== PES1 Pescadillo homolog in Homo sapiens (entries 1 to 288 of 864) ==

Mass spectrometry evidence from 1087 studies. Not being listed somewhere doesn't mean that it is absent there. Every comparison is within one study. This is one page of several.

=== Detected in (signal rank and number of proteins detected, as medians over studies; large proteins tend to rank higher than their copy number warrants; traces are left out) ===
- CHP-212 cells; rank 120 of 1900 (1 study)
- myotubes; rank 240 of 4800 (1 study)
- D283 Med cells; rank 350 of 9600 (1 study)
- OMM2.5 cells; rank 270 of 3400 (1 study)
- embryoid bodies; rank 430 of 7200 (1 study)
- 451Lu cells; rank 330 of 4000 (1 study)
- K029A cells; rank 480 of 6600 (1 study)
- CuFi-5 cells; rank 370 of 3700 (1 study)
- A549 cells (Homo sapiens with Human adenovirus C serotype 5); rank 470 of 5600 (1 study)
- KYSE-270 cells; rank 590 of 8300 (1 study)
- SU.86.86 cells; rank 580 of 7900 (1 study)
- SNU-C5 cells (Homo sapiens with Escherichia coli); rank 630 of 9100 (1 study)
- fibroblasts (Homo sapiens with Human betaherpesvirus 5); rank 550 of 6900 (1 study)
- 293T cells (Homo sapiens with Severe acute respiratory syndrome coronavirus 2); rank 600 of 7600 (1 study)
- RCC4 cells; rank 550 of 6300 (1 study)
- urothelial tumoroids; rank 430 of 3800 (1 study)
- A549 cells (Homo sapiens with Simian adenovirus Y25 with Severe acute respiratory syndrome coronavirus 2); rank 580 of 6400 (1 study)
- SK-MEL-147 cells; rank 650 of 8000 (1 study)
- Huh7 cells (Homo sapiens with MERS coronavirus); rank 610 of 6900 (1 study)
- BLM cells; rank 650 of 7700 (1 study)
- SNU-C5 cells; rank 660 of 8000 (1 study)
- KM12 cells; rank 550 of 5500 (2 studies, 440 to 660)
- MDA-MB-435 cells; rank 340 of 2000 (1 study)
- Flp-In T-REx 293 cells; rank 710 of 8300 (1 study)
- 1321N1 cells; rank 830 of 11000 (1 study)
- KCNR cells; rank 780 of 8700 (1 study)
- SK-MEL-28 cells; rank 700 of 7000 (2 studies, 440 to 970)
- embryonic stem cells; rank 720 of 7100 (6 studies, 380 to 1900)
- SF188 cells; rank 460 of 2800 (1 study)
- PEO1 cells; rank 700 of 6300 (1 study)
- HaCaT cells (Homo sapiens with Human alphaherpesvirus 1); rank 670 of 5800 (1 study)
- imBMEP-A cells; rank 530 of 3500 (1 study)
- TEX cells; rank 740 of 6800 (1 study)
- OV231 cells; rank 770 of 7200 (1 study)
- RD cells (Homo sapiens with Enterovirus A71); rank 460 of 2600 (1 study)
- urothelial tumor cells; rank 560 of 3700 (1 study)
- Mast97 cells; rank 860 of 8700 (1 study)
- N/TERT-1 keratinocytes; rank 770 of 6900 (1 study)
- cancer cell lines; rank 800 of 6900 (2 studies, 340 to 1300)
- KBM-7 cells; rank 840 of 7500 (1 study)
- head and neck squamous cell carcinoma tumor; rank 930 of 9200 (1 study)
- RD cells; rank 860 of 7700 (2 studies, 530 to 1200)
- LUHMES cells; rank 680 of 4700 (2 studies, 670 to 690)
- MAST109 cells; rank 920 of 8700 (1 study)
- cultured cancer cells; rank 900 of 8300 (1 study)
- SD-1 cells; rank 750 of 5700 (1 study)
- 1BR3-hTERT cells; rank 850 of 7400 (1 study)
- NCI-H23 cells; rank 730 of 5400 (2 studies, 440 to 1000)
- prostate tumor orthograft (Homo sapiens with Mus musculus); rank 540 of 3000 (1 study)
- LM2 cells; rank 850 of 7400 (1 study)
- A431 cells; rank 890 of 7900 (3 studies, 590 to 2700)
- MD55A3 cells; rank 880 of 7700 (1 study)
- SEM cells; rank 930 of 8100 (1 study)
- Calu-3 cells; rank 890 of 7400 (2 studies, 510 to 1300)
- prostate cancer cells; rank 870 of 7100 (3 studies, 460 to 900)
- A673 cells; rank 800 of 5900 (2 studies, 390 to 1200)
- KG-1 cells; rank 810 of 6000 (1 study)
- A375R cells; rank 780 of 5600 (1 study)
- Ewing sarcoma xenograft tumors (Homo sapiens with Mus musculus); rank 780 of 5600 (1 study)
- NCI-H1975 cells; rank 770 of 5500 (2 studies, 760 to 790)
- SK-N-BE(2) cells (Homo sapiens with Human alphaherpesvirus 3); rank 780 of 5600 (1 study)
- OCI-Ly1 cells; rank 940 of 7900 (1 study)
- PLB-985 cells; rank 810 of 5900 (1 study)
- BE(2)-C cells; rank 780 of 5400 (2 studies, 720 to 840)
- NALM-6 cells; rank 950 of 8100 (1 study)
- HAP1 cells; rank 890 of 7000 (12 studies, middle half 740 to 1000)
- RMG-1 cells; rank 540 of 2500 (1 study)
- GP2d cells; rank 840 of 6200 (1 study)
- proximal tubular epithelial cells; rank 860 of 6400 (1 study)
- cultured breast cell line; rank 900 of 6900 (1 study)
- urothelial cells; rank 940 of 7500 (1 study)
- WM239A cells; rank 930 of 7200 (1 study)
- MEG-01 cells; rank 940 of 7300 (2 studies, 910 to 960)
- tumor pericytes; rank 820 of 5600 (1 study)
- HCT116 cells; rank 800 of 5300 (33 studies, middle half 650 to 980)
- 293T cells; rank 810 of 5400 (2 studies, 620 to 1000)
- NCI-H1568 cells; rank 940 of 7200 (1 study)
- gastric cancer cell lines; rank 960 of 7500 (1 study)
- urothelial cells (Homo sapiens with BK polyomavirus); rank 970 of 7500 (1 study)
- trophectoderm-like cells; rank 1000 of 8600 (1 study)
- ML-2 cells; rank 850 of 5800 (1 study)
- Huh7 cells (Homo sapiens with Severe acute respiratory syndrome coronavirus 2); rank 860 of 5900 (2 studies, 650 to 1100)
- T-REx-293 cells; rank 940 of 7100 (2 studies, 720 to 1200)
- MEL202 R625G-DEG cells; rank 1000 of 7900 (1 study)
- U1 cells (Homo sapiens with Human immunodeficiency virus 1); rank 920 of 6400 (1 study)
- induced pluripotent stem cells; rank 960 of 7000 (20 studies, middle half 770 to 1200)
- RKO cells; rank 830 of 5200 (9 studies, middle half 720 to 980)
- mesangial cells; rank 950 of 6800 (1 study)
- HL-60 cells; rank 780 of 4600 (6 studies, 520 to 2900)
- renal proximal tubular epithelial cells (Homo sapiens with BK polyomavirus); rank 1000 of 7500 (1 study)
- A549-ACE2 cells (Homo sapiens with Severe acute respiratory syndrome-related coronavirus); rank 880 of 5700 (1 study)
- RPMI-8226 cells; rank 810 of 4900 (3 studies, 400 to 1000)
- HT-29 cells; rank 990 of 7100 (6 studies, 490 to 1400)
- A549-ACE2 cells; rank 890 of 5700 (3 studies, 880 to 1200)
- SNU-423 cells; rank 960 of 6600 (1 study)
- SK-MEL-239 cells; rank 810 of 4700 (1 study)
- HBEC3-KT cells; rank 800 of 4600 (1 study)
- renal proximal tubular epithelial cells; rank 1000 of 7500 (1 study)
- TIG-3 cells; rank 980 of 6700 (1 study)
- SIG-M5 cells; rank 920 of 5800 (1 study)
- SKM-1 cells; rank 930 of 6000 (1 study)
- pericytes; rank 980 of 6500 (1 study)
- Hs 578T cells; rank 910 of 5600 (2 studies, 690 to 1100)
- U937 cells; rank 950 of 6100 (4 studies, 900 to 1200)
- cervical squamous cell carcinoma cells; rank 970 of 6300 (1 study)
- Huh7 cells (Homo sapiens with SARS coronavirus); rank 990 of 6500 (1 study)
- Kasumi-1 cells; rank 870 of 5000 (2 studies, 830 to 910)
- H1299 cells; rank 1100 of 7300 (3 studies, 1000 to 2200)
- PSN1 cells; rank 1200 of 8900 (1 study)
- OMM2.3 cells; rank 710 of 3300 (1 study)
- OCI-AML2 cells; rank 970 of 6100 (1 study)
- BT-20 cells; rank 1100 of 8100 (1 study)
- SW480 cells; rank 1000 of 6500 (9 studies, middle half 750 to 1100)
- ES-2 cells; rank 870 of 4800 (1 study)
- A2780 cells; rank 1100 of 7300 (3 studies, 1100 to 1500)
- KM12L4a cells; rank 950 of 5600 (1 study)
- SCC-25 cells; rank 720 of 3300 (1 study)
- Hep3B2.1-7 cells; rank 1000 of 6600 (1 study)
- KG-1a cells; rank 980 of 6000 (1 study)
- H460 cells; rank 880 of 4800 (2 studies, 620 to 1100)
- iPSC-derived cardiac cells; rank 1100 of 6800 (1 study)
- T24 cells; rank 840 of 4400 (4 studies, 620 to 1400)
- RS4;11 cells; rank 980 of 5800 (1 study)
- H1792 cells; rank 690 of 2900 (1 study)
- A549-ACE2 cells (Homo sapiens with Severe acute respiratory syndrome coronavirus 2); rank 970 of 5700 (3 studies, 880 to 1300)
- ME-1 cells; rank 980 of 5800 (1 study)
- pancreatic cancer cells; rank 1000 of 6300 (3 studies, 640 to 1800)
- H1944 cells; rank 670 of 2700 (1 study)
- HMC3 cells; rank 1200 of 8100 (2 studies, 1100 to 1200)
- bladder cancer cell lines; rank 910 of 4900 (1 study)
- A375 cells; rank 1000 of 5800 (15 studies, middle half 760 to 1300)
- NB1 cells; rank 1200 of 8300 (2 studies, 980 to 1400)
- OCI-AML5 cells; rank 1000 of 5900 (1 study)
- ERα-CALUX cells; rank 910 of 4700 (1 study)
- Burkitt lymphoma tumor; rank 920 of 4900 (1 study)
- HEK293T cells; rank 960 of 5200 (47 studies, middle half 600 to 1400)
- HSC-6 cells; rank 760 of 3200 (1 study)
- JeKo-1 cells; rank 1000 of 5500 (1 study)
- LNCaP AI cells; rank 1100 of 6700 (1 study)
- SUM159PT cells; rank 1000 of 5600 (5 studies, 410 to 1400)
- U2OS cells; rank 930 of 4800 (20 studies, middle half 640 to 1300)
- Caco-2 cells (Homo sapiens with Severe acute respiratory syndrome coronavirus 2); rank 960 of 5100 (4 studies, 780 to 1600)
- OVCAR-3 cells; rank 1300 of 8700 (2 studies, 1000 to 1500)
- LS180 cells; rank 1400 of 11000 (1 study)
- HFFF-TERT fibroblasts (Homo sapiens with Human betaherpesvirus 5); rank 1100 of 7000 (2 studies, 950 to 1300)
- A549 cells; rank 1100 of 6300 (28 studies, middle half 870 to 1400)
- UM-UC-3 cells; rank 870 of 4100 (2 studies, 630 to 1100)
- Huh7 xenograft tumor (Homo sapiens with Mus musculus); rank 900 of 4400 (1 study)
- T2 cells; rank 930 of 4700 (1 study)
- A549 cells (Homo sapiens with Severe acute respiratory syndrome coronavirus 2); rank 860 of 4100 (4 studies, 500 to 1900)
- OV81.2 cells; rank 1200 of 7200 (1 study)
- UT-7 cells; rank 1000 of 5900 (1 study)
- H441 cells; rank 1200 of 7600 (3 studies, 580 to 1600)
- SW620 cells; rank 970 of 5000 (6 studies, 640 to 1300)
- RH36 cells; rank 900 of 4300 (1 study)
- Huh7 cells; rank 1200 of 7000 (12 studies, middle half 960 to 1300)
- 92-1 cells; rank 750 of 2900 (1 study)
- HUVEC-CS cells; rank 1100 of 5900 (1 study)
- colon cancer cells; rank 1100 of 6100 (1 study)
- hematopoietic stem cells; rank 820 of 3500 (1 study)
- Calu-3 cells (Homo sapiens with Severe acute respiratory syndrome coronavirus 2); rank 1200 of 7400 (4 studies, 720 to 1300)
- C1R cells; rank 660 of 2200 (1 study)
- H9 embryonic stem cells; rank 950 of 4600 (1 study)
- ovarian clear cell carcinoma cells; rank 1100 of 6100 (1 study)
- A431/CCKBR cells; rank 840 of 3500 (1 study)
- LS1034 cells; rank 1300 of 7900 (1 study)
- NCI-H2030 cells; rank 1100 of 5600 (2 studies, 1000 to 1100)
- HEK293 cells; rank 1100 of 5700 (50 studies, middle half 840 to 1400)
- HT-1080 cells; rank 1000 of 5000 (5 studies, 470 to 1300)
- MV4-11 cells; rank 1200 of 6700 (5 studies, 1100 to 2200)
- hCMEC/D3 cells; rank 1100 of 5500 (2 studies, 900 to 1200)
- MIA PaCa-2 cells; rank 1000 of 5200 (10 studies, middle half 950 to 1200)
- naive pluripotent stem cells; rank 940 of 4300 (1 study)
- Jurkat cells; rank 1100 of 6200 (17 studies, middle half 870 to 1200)
- H1975 cells; rank 790 of 3000 (1 study)
- HFFF2 cells (Homo sapiens with Human betaherpesvirus 5); rank 1200 of 6800 (1 study)
- MCF10A cells; rank 1100 of 5600 (9 studies, middle half 1000 to 1300)
- GSC456 glioblastoma stem cells; rank 1200 of 7000 (1 study)
- HEK293T cells (Homo sapiens with Human immunodeficiency virus 1); rank 440 of 890 (1 study)
- BT-549 cells; rank 1100 of 5900 (4 studies, 860 to 1400)
- SK-MEL-2 cells; rank 1200 of 6600 (1 study)
- MelJuSo cells; rank 1000 of 5000 (2 studies, 680 to 1400)
- valve interstitial cells; rank 1300 of 7600 (1 study)
- IMR-32 cells; rank 830 of 3200 (1 study)
- A549 cells (Homo sapiens with Influenza A virus); rank 1200 of 7100 (4 studies, 410 to 1600)
- PC-3 and PC-3M cells; rank 760 of 2600 (1 study)
- dermal microvascular endothelial cells; rank 1200 of 6700 (2 studies, 810 to 1600)
- HEL92.1.7 cells; rank 1100 of 5800 (1 study)
- SCC13 cells; rank 980 of 4400 (1 study)
- NIH:OVCAR-3 cells; rank 1000 of 4900 (1 study)
- HepAD38 cells; rank 990 of 4400 (1 study)
- colorectal cancer organoids; rank 1200 of 6300 (2 studies, 920 to 1500)
- OCI-AML3 cells; rank 1100 of 5100 (2 studies)
- VL-17A cells; rank 1200 of 6100 (1 study)
- MDA-MB-231-LM2 cells; rank 1100 of 5600 (1 study)
- HD-MB03 cells; rank 1000 of 4300 (2 studies, 450 to 1600)
- T-ALL cells; rank 1100 of 4800 (2 studies, 980 to 1100)
- low-grade serous ovarian carcinoma cell lines; rank 1100 of 5500 (1 study)
- EA.hy926 cells; rank 1400 of 7900 (2 studies, 1100 to 1600)
- SKOV3-IP1 cells; rank 1200 of 6300 (1 study)
- LNCaP cells; rank 1100 of 5000 (8 studies, middle half 1000 to 1300)
- giant cell tumor of bone cells; rank 1300 of 7000 (1 study)
- JSQ-3 cells; rank 890 of 3300 (1 study)
- KMS-34 cells; rank 1100 of 4700 (1 study)
- peripheral blood AML blasts; rank 1200 of 5500 (1 study)
- NT2-D1 cells; rank 1100 of 4800 (1 study)
- MOLM-13 cells; rank 1100 of 4800 (4 studies, 430 to 1300)
- SK-N-BE(2)-C cells; rank 1100 of 4700 (1 study)
- JHOC-5 cells; rank 1300 of 6900 (2 studies, 1100 to 1500)
- SW1990 cells; rank 1300 of 7000 (1 study)
- neural progenitor cells; rank 1300 of 6500 (4 studies, 880 to 1600)
- EOL-1 cells; rank 1200 of 5900 (1 study)
- Expi293F cells; rank 930 of 3400 (1 study)
- CCRF-CEM cells; rank 960 of 3600 (1 study)
- pericytes (Homo sapiens with Human immunodeficiency virus 1 with Severe acute respiratory syndrome coronavirus 2); rank 1300 of 6500 (1 study)
- TT cells; rank 1400 of 8100 (1 study)
- K562 cells; rank 1200 of 6000 (22 studies, middle half 1000 to 1800)
- WPMY-1 cells; rank 890 of 3100 (1 study)
- MO3.13 cells; rank 660 of 1700 (3 studies, 360 to 670)
- HPNE cells; rank 1100 of 4900 (1 study)
- Panc-1 cells; rank 1300 of 6200 (6 studies, 570 to 1700)
- Caki-2 cells; rank 920 of 3300 (1 study)
- RC-K8 cells; rank 1400 of 7800 (1 study)
- lymphoblastoid cells; rank 970 of 3600 (2 studies, 770 to 1200)
- BJ-5ta cells; rank 1300 of 6400 (1 study)
- A549 cells (Homo sapiens with Influenza B virus); rank 1200 of 5300 (1 study)
- MM6 cells; rank 1200 of 5900 (1 study)
- fibroblasts (Homo sapiens with human cytomegalovirus); rank 1300 of 6600 (1 study)
- intracellular in epithelial cells (Pseudomonas aeruginosa with Homo sapiens); rank 1100 of 4200 (1 study)
- stem cell-derived cerebral organoids; rank 1200 of 5600 (1 study)
- COR-L24 cells; rank 1500 of 8500 (1 study)
- SW48 cells; rank 950 of 3400 (1 study)
- osteosarcoma cells; rank 1400 of 7100 (1 study)
- HFFF2 cells; rank 1300 of 6700 (1 study)
- P12-ICHIKAWA cells; rank 950 of 3300 (1 study)
- lymphoma cell lines; rank 1600 of 9100 (1 study)
- pluripotent stem cells; rank 1300 of 5600 (1 study)
- WM-266-4 cells; rank 830 of 2500 (1 study)
- C-28/I2 cells; rank 1000 of 3800 (1 study)
- HepG2 cells; rank 1300 of 5800 (21 studies, middle half 1100 to 1400)
- SK-N-BE(2) cells; rank 1400 of 6600 (2 studies, 760 to 1900)
- ACHN cells; rank 980 of 3400 (1 study)
- IGROV1 cells; rank 1200 of 5200 (1 study)
- hTERT RPE-1 cells; rank 1400 of 7100 (3 studies, 1000 to 1900)
- THP-1 cells (Homo sapiens with Semliki Forest virus); rank 1200 of 4900 (1 study)
- KM12C cells; rank 1400 of 6800 (1 study)
- 1411H cells; rank 770 of 2100 (1 study)
- Flp-In 293 cells; rank 1500 of 7700 (1 study)
- LN-229 cells; rank 750 of 2000 (2 studies, 640 to 860)
- SET-2 cells; rank 1300 of 5900 (1 study)
- A-498 cells; rank 1200 of 5300 (2 studies, 1000 to 1500)
- OKF6/TERT1 cells; rank 1100 of 4100 (1 study)
- HMy2.C1R cells; rank 1500 of 7700 (1 study)
- MFM223 and MDA-MB-231 cells; rank 1400 of 6900 (1 study)
- SK-BR-3 cells; rank 1300 of 5600 (3 studies, 1000 to 2000)
- OVCAR-8 cells; rank 1300 of 6000 (3 studies, 870 to 2300)
- BT-474 cells; rank 1300 of 5800 (4 studies, 1100 to 2600)
- fibroblasts (Homo sapiens with Murine respirovirus); rank 1500 of 7300 (1 study)
- MNT-1 cells; rank 1300 of 5800 (2 studies, 950 to 1700)
- PL-21 cells; rank 1300 of 5700 (1 study)
- PC-3 cells; rank 1400 of 6400 (9 studies, middle half 1200 to 1600)
- CD8+ CAR-T cells; rank 1400 of 6400 (1 study)
- Ewing sarcoma cells; rank 1500 of 7300 (1 study)
- NCI-H929 cells; rank 1600 of 8500 (1 study)
- brain endothelial cells; rank 1600 of 8500 (1 study)
- ovarian carcinoma; rank 1200 of 4400 (1 study)
- fibroblasts; rank 1400 of 6800 (5 studies, 580 to 3000)
- LP-1 cells; rank 1600 of 8100 (1 study)
- HPB-ALL cells; rank 990 of 3200 (1 study)
- DLD-1 cells; rank 1100 of 3800 (9 studies, middle half 950 to 1100)
- MOLT-4 cells; rank 1300 of 5600 (2 studies, 990 to 1600)
- peripheral blood leukemia cells; rank 1300 of 5600 (3 studies, 1200 to 1700)
- THP-1 cells; rank 1200 of 4600 (18 studies, middle half 1100 to 1600)
- VCaP cells; rank 1400 of 6300 (2 studies, 1100 to 1600)
- low-grade serous ovarian cancer cells; rank 1000 of 3400 (1 study)
- SH-SY5Y cells; rank 1500 of 7300 (14 studies, middle half 1000 to 1800)
- H1688 cells; rank 830 of 2200 (1 study)
- colon organoids; rank 1200 of 4800 (2 studies, 720 to 1800)
- BPH1 cells; rank 710 of 1600 (1 study)
- 22Rv1 cells; rank 1300 of 5100 (7 studies, 730 to 3300)
- RPE1 cells; rank 1100 of 3800 (4 studies, 710 to 1500)
- pericytes (Homo sapiens with Severe acute respiratory syndrome coronavirus 2); rank 1400 of 6500 (1 study)
- LS174T cells; rank 1200 of 4700 (2 studies, 1000 to 1500)
- SK-HEP-1 cells; rank 1100 of 3600 (1 study)
- HEL cells; rank 1300 of 5500 (1 study)
- neuroblastoma cells; rank 930 of 2700 (2 studies, 860 to 1000)
- Caki-1 cells; rank 1000 of 3400 (1 study)
- SeAx cells; rank 1100 of 3500 (1 study)